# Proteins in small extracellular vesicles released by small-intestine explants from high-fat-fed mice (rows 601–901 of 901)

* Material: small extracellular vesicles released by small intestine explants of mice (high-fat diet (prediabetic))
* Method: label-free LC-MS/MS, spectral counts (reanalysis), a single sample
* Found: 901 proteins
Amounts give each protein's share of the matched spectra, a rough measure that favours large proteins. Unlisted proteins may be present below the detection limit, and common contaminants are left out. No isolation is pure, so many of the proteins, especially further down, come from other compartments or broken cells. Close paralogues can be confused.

Ppp2r2a: 0.055%; Postn: 0.055%, usual location: Golgi and secreted; Mme: 0.055%, usual location: cell membrane; Lamb2: 0.055%, usual location: secreted and extracellular space; Plcd1: 0.044%; Actr1b: 0.044%, usual location: cytoplasm and cytoskeleton; Fbln5: 0.044%, usual location: secreted and extracellular space; Vapa: 0.044%, usual location: endoplasmic reticulum and cell membrane; Hgfac: 0.044%, usual location: secreted; Clic4: 0.044%, usual location: cytoplasm and cytoskeleton; Lancl2: 0.044%, usual location: nucleus and cytoplasm; Rabggta: 0.044%; Palld: 0.044%, usual location: cytoplasm and cytoskeleton; Phpt1: 0.044%, usual location: cytoplasm; Echdc1: 0.044%, usual location: cytoplasm and cytosol; Prps1: 0.044%; Shpk: 0.044%, usual location: cytoplasm; Gatd3: 0.044%, usual location: mitochondrion.
Hmgcs1: 0.044%, usual location: cytoplasm; Gps1: 0.044%, usual location: cytoplasm and nucleus; Cmas: 0.044%, usual location: nucleus; Acy1: 0.044%, usual location: cytoplasm; Gmppa: 0.044%, usual location: cytoplasm; Cyrib: 0.044%, usual location: membrane and mitochondrion; Ddx1: 0.044%, usual location: nucleus and cytoplasm; Impa2: 0.044%, usual location: cytoplasm; Acad10: 0.044%; Scrn2: 0.044%; Gmfb: 0.044%; Sae1: 0.044%, usual location: nucleus; Gstm3: 0.044%, usual location: cytoplasm; Uap1: 0.044%, usual location: cytoplasm and cytosol; Polr2b: 0.044%, usual location: nucleus; Pnpo: 0.044%; Smap1: 0.044%, usual location: cell membrane; Ctrb1: 0.044%, usual location: secreted and extracellular space.
Pmm2: 0.044%, usual location: cytoplasm; Rhoa: 0.044%, usual location: cell membrane and cytoplasm; Hrg: 0.044%, usual location: secreted; Ube2v2: 0.044%; Dlst: 0.044%, usual location: mitochondrion and nucleus; Cotl1: 0.044%, usual location: cytoplasm and cytoskeleton; Lims1: 0.044%, usual location: cell junction and focal adhesion; Nans: 0.044%, usual location: cytoplasm; Hnrnpab: 0.044%, usual location: nucleus and cytoplasm; Hnrnpr: 0.044%; Fcgbpl1: 0.044%; Aoc1: 0.044%, usual location: secreted and extracellular space; Ccdc25: 0.044%, usual location: cell membrane and endomembrane system; Mob4: 0.044%, usual location: cytoplasm and perinuclear region; Rps20: 0.044%, usual location: cytoplasm; Fabp2: 0.044%, usual location: cytoplasm; Cpt2: 0.044%, usual location: mitochondrion; Fmod: 0.044%, usual location: secreted and extracellular space.
Igkc: 0.044%; Jchain: 0.044%, usual location: secreted; Rpl35a: 0.044%, usual location: cytoplasm; Gstt3: 0.044%, usual location: cytoplasm; Ahsg: 0.044%, usual location: secreted; Rbbp7: 0.044%, usual location: nucleus; Pde5a: 0.044%; Dcps: 0.044%, usual location: cytoplasm and nucleus; Macroh2a2: 0.044%, usual location: nucleus and chromosome; Pon1: 0.044%, usual location: secreted and extracellular space; Rpl5: 0.044%, usual location: cytoplasm and nucleus; Inmt: 0.044%, usual location: cytoplasm; Dpp4: 0.044%, usual location: secreted and cell membrane; Muc13: 0.044%, usual location: cell membrane and secreted; Hk1: 0.044%, usual location: mitochondrion and cytoplasm; Ass1: 0.044%, usual location: cytoplasm and cytosol; Glul: 0.044%, usual location: cytoplasm and cytosol; Atp1b1: 0.044%, usual location: cell membrane and apical cell membrane.
Alad: 0.044%, usual location: cytoplasm and cytosol; Ncl: 0.044%, usual location: nucleus and nucleolus; Polr2a: 0.044%, usual location: nucleus and cytoplasm; Src: 0.044%, usual location: cell membrane and mitochondrion; Got2: 0.044%, usual location: mitochondrion and cell membrane; Cfb: 0.044%, usual location: secreted and cell surface; Cops3: 0.044%, usual location: cytoplasm and nucleus; Eif3d: 0.044%, usual location: cytoplasm; Ap3d1: 0.044%, usual location: cytoplasm and Golgi; Ech1: 0.044%, usual location: mitochondrion and peroxisome; Lgals9: 0.044%, usual location: cytoplasm and nucleus; Rap1gds1: 0.044%, usual location: cytoplasm and cytosol; Ighv7-1: 0.044%; Erp44: 0.044%, usual location: endoplasmic reticulum; Gstm5: 0.044%, usual location: cytoplasm; H2-K1: 0.044%, usual location: membrane; Serpinc1: 0.044%, usual location: secreted and extracellular space; Uba3: 0.044%.
Gsn: 0.044%, usual location: cytoplasm and cytoskeleton; Ap1b1: 0.044%, usual location: cytoplasmic vesicle and clathrin-coated vesicle membrane; Ywhah: 0.044%, usual location: cytoplasm; Hsd17b4: 0.044%, usual location: peroxisome; Col15a1: 0.044%, usual location: secreted and extracellular space; Pitpna: 0.044%, usual location: cytoplasm and nucleus; Fnta: 0.044%; Ehd2: 0.044%, usual location: cell membrane and membrane; Ahsa1: 0.044%, usual location: cytoplasm and cytosol; Nars1: 0.044%, usual location: cytoplasm; Ppme1: 0.044%; Adprh: 0.044%; Tnpo1: 0.044%, usual location: cytoplasm and nucleus; Wdr82: 0.044%, usual location: nucleus and chromosome; Naa15: 0.044%, usual location: cytoplasm and nucleus; Eml2: 0.044%, usual location: cytoplasm and cytoskeleton; Mindy1: 0.044%; Mlec: 0.044%, usual location: endoplasmic reticulum.
Npepl1: 0.044%; Ogn: 0.044%, usual location: secreted and extracellular space; Acad11: 0.044%, usual location: peroxisome and mitochondrion; Papss1: 0.044%; Erh: 0.044%, usual location: nucleus; Hnrnpk: 0.044%, usual location: cytoplasm and nucleus; Hykk: 0.044%, usual location: cytoplasm; Dcaf7: 0.044%, usual location: cytoplasm and nucleus; Idi1: 0.044%, usual location: peroxisome; Usp5: 0.044%, usual location: cytoplasm and stress granule; Mtpn: 0.044%, usual location: cytoplasm and nucleus; Cct6a: 0.044%, usual location: cytoplasm; Serping1: 0.044%, usual location: secreted; Gclc: 0.044%; Mocos: 0.044%; Uap1l1: 0.044%; Ttll12: 0.044%, usual location: cytoplasm and midbody; Coro7: 0.033%, usual location: Golgi and cytoplasmic vesicle.
Acad8: 0.033%, usual location: mitochondrion; Dusp3: 0.033%, usual location: nucleus and cytoplasm; Prpsap1: 0.033%; Arfgap3: 0.033%, usual location: cytoplasm and Golgi; Gsdmd: 0.033%, usual location: cytoplasm and cytosol; Csad: 0.033%; Erp27: 0.033%, usual location: endoplasmic reticulum; Cutc: 0.033%, usual location: cytoplasm and nucleus; Cpn2: 0.033%, usual location: secreted; Ppp1r12a: 0.033%, usual location: cytoplasm and cytoskeleton; Npl: 0.033%, usual location: cytoplasm; Mecr: 0.033%, usual location: mitochondrion; Parva: 0.033%, usual location: cell junction and focal adhesion; Gucy1a1: 0.033%, usual location: cytoplasm; Mri1: 0.033%, usual location: cytoplasm and nucleus; Ifi30: 0.033%, usual location: secreted and lysosome; Nup37: 0.033%, usual location: chromosome and centromere; Ptgr2: 0.033%, usual location: cytoplasm.
Nudt21: 0.033%, usual location: nucleus and cytoplasm; Atp1a1: 0.033%, usual location: cell membrane and basolateral cell membrane; Isyna1: 0.033%, usual location: cytoplasm; Adprs: 0.033%, usual location: nucleus and cytoplasm; Pgp: 0.033%; Galm: 0.033%, usual location: cytoplasm; Pitrm1: 0.033%, usual location: mitochondrion; Naxe: 0.033%, usual location: mitochondrion and secreted; Eif3c: 0.033%, usual location: cytoplasm; Ero1b: 0.033%, usual location: endoplasmic reticulum; Tspan8: 0.033%, usual location: cell membrane; Isoc1: 0.033%; Clps: 0.033%, usual location: secreted; Cavin3: 0.033%, usual location: cytoplasm and cytosol; Scpep1: 0.033%, usual location: secreted; Ppp6r3: 0.033%, usual location: cytoplasm and nucleus; Rap1b: 0.033%, usual location: cell membrane and cytoplasm; Cryl1: 0.033%, usual location: cytoplasm.
Prpf19: 0.033%, usual location: nucleus and nucleoplasm; Hibadh: 0.033%, usual location: mitochondrion; St13: 0.033%, usual location: cytoplasm; Mtap: 0.033%, usual location: cytoplasm and nucleus; Ivd: 0.033%, usual location: mitochondrion; Lypla1: 0.033%, usual location: cytoplasm and cell membrane; Nit2: 0.033%, usual location: cytoplasm; Sec14l2: 0.033%, usual location: cytoplasm and nucleus; Nutf2: 0.033%, usual location: cytoplasm and cytosol; Rpl30: 0.033%, usual location: cytoplasm; Rps17: 0.033%, usual location: cytoplasm and nucleus; Osgep: 0.033%, usual location: cytoplasm and nucleus; Mapre1: 0.033%, usual location: cytoplasm and cytoskeleton; Serpinf2: 0.033%, usual location: secreted; Dpp8: 0.033%, usual location: cytoplasm; Hnrnpl: 0.033%, usual location: nucleus and nucleoplasm; Ufsp2: 0.033%, usual location: endoplasmic reticulum and cytoplasm; Klkb1: 0.033%, usual location: secreted.
Hagh: 0.033%, usual location: mitochondrion and cytoplasm; Arpc5: 0.033%, usual location: cytoplasm and cytoskeleton; Sugt1: 0.033%, usual location: cytoplasm and nucleus; Glod5: 0.033%; Aldh7a1: 0.033%, usual location: cytoplasm and cytosol; Lypla2: 0.033%, usual location: cytoplasm; Gstz1: 0.033%, usual location: cytoplasm; Ggh: 0.033%, usual location: secreted and extracellular space; Cox7a2: 0.033%, usual location: mitochondrion; Pnp: 0.033%, usual location: cytoplasm; Cpn1: 0.033%, usual location: secreted and extracellular space; Efemp2: 0.033%, usual location: secreted and extracellular space; Serpini2: 0.033%, usual location: secreted; Uchl3: 0.033%, usual location: cytoplasm; Scly: 0.033%, usual location: cytoplasm and cytosol; Nt5c: 0.033%, usual location: cytoplasm; Qtrt1: 0.033%, usual location: cytoplasm and mitochondrion; Naga: 0.033%, usual location: lysosome.
Lsm4: 0.033%, usual location: nucleus; Farsb: 0.033%, usual location: cytoplasm; Sucla2: 0.033%, usual location: mitochondrion; Ctsd: 0.033%, usual location: lysosome and melanosome; Hnrnpf: 0.033%, usual location: nucleus and nucleoplasm; Tubb5: 0.033%, usual location: cytoplasm and cytoskeleton; Prss2: 0.033%, usual location: secreted and extracellular space; Prss3b: 0.033%; Strn3: 0.033%, usual location: cytoplasm and membrane; Tpmt: 0.033%, usual location: cytoplasm; Pigr: 0.033%, usual location: cell membrane and secreted; Defa29: 0.033%, usual location: secreted; Rae1: 0.033%, usual location: cytoplasm and nucleus; Elob: 0.033%, usual location: nucleus; Exosc6: 0.033%, usual location: cytoplasm and nucleus; Nckap1: 0.033%, usual location: cell membrane and cell projection; Aoc3: 0.033%, usual location: cell membrane; Cask: 0.033%, usual location: nucleus and cytoplasm.
Agr2: 0.033%, usual location: secreted and endoplasmic reticulum; Cops4: 0.033%, usual location: cytoplasm and nucleus; Hnrnpa2b1: 0.033%, usual location: nucleus and nucleoplasm; Lancl1: 0.033%, usual location: cytoplasm and cell membrane; Got1: 0.033%, usual location: cytoplasm; Itgb1: 0.033%, usual location: cell membrane and cell projection; Txn: 0.033%, usual location: nucleus and cytoplasm; Tcp1: 0.033%, usual location: cytoplasm and cytosol; Hspb1: 0.033%, usual location: cytoplasm and nucleus; Psmd3: 0.033%; Bpgm: 0.033%; Ctsa: 0.033%, usual location: lysosome; Lyz1: 0.033%, usual location: secreted; Prdx3: 0.033%, usual location: mitochondrion and cytoplasm; Gna11: 0.033%, usual location: cell membrane and cytoplasm; Gc: 0.033%, usual location: secreted; Eif3a: 0.033%, usual location: cytoplasm and cytoskeleton; Nmt1: 0.033%, usual location: cytoplasm and cytosol.
Sgce: 0.033%, usual location: cell membrane and sarcolemma; Strn: 0.033%, usual location: cytoplasm and membrane; Ube2n: 0.033%, usual location: nucleus and cytoplasm; Pygm: 0.033%; Ezr: 0.033%, usual location: apical cell membrane and cell projection; Flnc: 0.033%, usual location: cytoplasm and membrane; Vim: 0.033%, usual location: cytoplasm and cytoskeleton; Tubb1: 0.033%, usual location: cytoplasm and cytoskeleton; Sfn: 0.033%, usual location: cytoplasm and nucleus; Cad: 0.033%, usual location: cytoplasm and nucleus; Gsta3: 0.033%, usual location: cytoplasm; Rac1: 0.033%, usual location: cell membrane and melanosome; Get3: 0.033%, usual location: cytoplasm and endoplasmic reticulum; G3bp2: 0.033%, usual location: cytoplasm and stress granule; Akr1c14: 0.033%; Macroh2a1: 0.033%, usual location: nucleus and chromosome; Ighv6-6: 0.033%; C7: 0.033%, usual location: secreted and target cell membrane.
Agl: 0.033%; Cacna2d1: 0.033%, usual location: membrane and cell membrane; Mgll: 0.033%, usual location: cytoplasm and cytosol; Pcmt1: 0.033%, usual location: cytoplasm and cytosol; Scp2: 0.033%, usual location: cytoplasm and peroxisome; Dlat: 0.033%, usual location: mitochondrion; Pdha1: 0.033%, usual location: mitochondrion; Eml1: 0.033%, usual location: cytoplasm and perinuclear region; Abraxas2: 0.033%, usual location: cytoplasm and nucleus; Ddb1: 0.033%, usual location: cytoplasm and nucleus; Lyplal1: 0.033%, usual location: cytoplasm and cytosol; Acaca: 0.033%, usual location: cytoplasm and cytosol; Gcdh: 0.033%, usual location: mitochondrion; Col12a1: 0.033%, usual location: secreted and extracellular space; Itga3: 0.033%, usual location: cell membrane and cell projection; Cavin2: 0.033%, usual location: cytoplasm and cytosol; Aebp1: 0.033%, usual location: secreted and cytoplasm; Nudcd1: 0.033%, usual location: cytoplasm and nucleus.
Kctd12: 0.033%, usual location: presynaptic cell membrane and postsynaptic cell membrane; Kdm1a: 0.033%, usual location: nucleus and chromosome; Rps9: 0.033%, usual location: cytoplasm and nucleus; Nadsyn1: 0.033%; Picalm: 0.033%, usual location: cell membrane and membrane; Tnc: 0.033%, usual location: secreted and extracellular space; Cpped1: 0.033%, usual location: cytoplasm; Flrt3: 0.033%, usual location: cell membrane and presynaptic cell membrane; Psme2: 0.033%; Nrp1: 0.033%, usual location: mitochondrion and cell membrane; Khk: 0.033%; Cda: 0.033%; Septin2: 0.033%, usual location: cytoplasm and cytoskeleton; Nedd4: 0.033%, usual location: cytoplasm and nucleus; Lmna: 0.033%, usual location: nucleus and nucleoplasm; Hnrnpa1: 0.033%, usual location: nucleus and cytoplasm; Ppm1a: 0.033%, usual location: nucleus and cytoplasm; Cav1: 0.033%, usual location: Golgi and cell membrane.
Dbt: 0.033%, usual location: mitochondrion; Dsc2: 0.033%, usual location: cell membrane and cell junction; Pcbp1: 0.033%, usual location: nucleus and cytoplasm; Rock1: 0.033%, usual location: cytoplasm and cytoskeleton; Psmc5: 0.033%, usual location: cytoplasm and nucleus; Psmc6: 0.033%, usual location: cytoplasm and nucleus; Rps4x: 0.033%, usual location: cytoplasm and nucleus; Rps25: 0.033%, usual location: cytoplasm; Rps27a: 0.033%, usual location: cytoplasm and nucleus; Eif4e: 0.033%, usual location: cytoplasm and p-body; Rps12: 0.033%, usual location: nucleus and nucleolus; Hdac2: 0.033%, usual location: nucleus and cytoplasm; Apom: 0.033%, usual location: secreted.